== Proteins of tanned elytra from the Japanese rhinoceros beetle (Trypoxylus dichotomus) ==

Elytra are the hardened forewings of beetles, which shield the hind wings and body. After the adult emerges, the elytral cuticle tans: it hardens and darkens as phenoloxidases oxidize catechols into reactive quinones that cross-link cuticle proteins and chitin. This sample is whole elytra taken after tanning. Proteins are reported under the names of matching conserved sequences from other animals, mostly the fruit fly.

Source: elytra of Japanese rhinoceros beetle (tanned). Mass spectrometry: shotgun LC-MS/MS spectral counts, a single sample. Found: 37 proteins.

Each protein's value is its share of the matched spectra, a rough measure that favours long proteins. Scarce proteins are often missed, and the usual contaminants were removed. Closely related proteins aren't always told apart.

gene,protein_id,protein,amount (%)
ATPsynbeta,Q05825,"ATP synthase subunit beta, mitochondrial",11
Gasp,Q9VNL0,"Gasp, isoform A",9
Act5C,P10987,Actin-5C,8.2
betaTub56D,Q24560,Tubulin beta-1 chain,6.7
His4,P84040,Histone H4,4.7
Hsc70-3,P29844,Endoplasmic reticulum chaperone BiP,4.1
PPO3,Q9W1V6,Phenoloxidase 3,3.6
serp,Q86P23,RE22242p,3.6
alphaTub84D,P06605,Tubulin alpha-3 chain,3.6
eEF1alpha1,P08736,Elongation factor 1-alpha 1,3.2
Atpalpha,P13607,Sodium/potassium-transporting ATPase subunit alpha,2.6
blw,P35381,"ATP synthase subunit alpha, mitochondrial",2.6
alpha-Spec,P13395,Spectrin alpha chain,2.4
His2B,P02283,Histone H2B,2.1
Hsp60A,O02649,Heat shock protein 60A,1.7
14-3-3zeta,P29310,14-3-3 protein zeta,1.7
eEF2,P13060,Eukaryotic translation elongation factor 2,1.5
His2Av,P08985,Histone H2A.v,1.5
Moe,P46150,Moesin/ezrin/radixin homolog 1,1.3
RpS14a,C0HKA0,Small ribosomal subunit protein uS11A,1.3
Vha68-2,Q27331,V-type proton ATPase catalytic subunit A isoform 2,1.3
Hsc70-4,P11147,Heat shock 70 kDa protein cognate 4,1.3
RpS3,Q06559,Small ribosomal subunit protein uS3,1.1
Hsc70-1,P29843,Heat shock 70 kDa protein cognate 1,1.1
RpL40,P18101,Ubiquitin-ribosomal protein eL40 fusion protein,0.86
Mlc-c,P54357,Myosin-2 essential light chain,0.86
Tm1,P06754,"Tropomyosin-1, isoforms 9A/A/B",0.86
RpS25,P48588,Small ribosomal subunit protein eS25,0.86
RpS2,P31009,Small ribosomal subunit protein uS5,0.86
SERCA,P22700,Calcium-transporting ATPase sarcoplasmic/endoplasmic reticulum type,0.86
Phb1,P24156,Prohibitin 1,0.86
Fkbp12,P48375,Peptidyl-prolyl cis-trans isomerase Fkbp12,0.86
Arf1,P61209,ADP-ribosylation factor 1,0.86
Pgd,P41572,"6-phosphogluconate dehydrogenase, decarboxylating",0.64
Pgi,P52029,Glucose-6-phosphate isomerase,0.64
Vha100-1,Q9XZ10,V-type proton ATPase subunit a,0.64
Glyp,Q9XTL9,Glycogen phosphorylase,0.64

Phenoloxidase 3, a phenoloxidase of the type best known from immune melanization (cuticle tanning relies mainly on laccase 2), and Gasp, a chitin-binding protein, rank near the top. The rest are mostly ordinary cellular proteins such as mitochondrial ATP synthase, actin, tubulins, histones, chaperones and ribosomal proteins, which point to living epidermal cells beneath the cuticle. Values are each protein's share of the spectra in the sample, not absolute amounts. Names are those of the matched fruit fly or other homologs, not beetle gene names, and cuticle proteins with little sequence conservation may be missed or left unnamed.